# 2-Furoylcarnitine

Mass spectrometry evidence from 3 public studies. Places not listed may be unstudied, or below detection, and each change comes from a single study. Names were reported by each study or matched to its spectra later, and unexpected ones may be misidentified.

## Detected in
* urine (Homo sapiens)	2 studies
* blood plasma (Homo sapiens)	1 study

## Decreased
* 4-day vegetarian diet vs habitual omnivorous diet, in urine of healthy omnivorous adult women: 1.9-fold (n=35)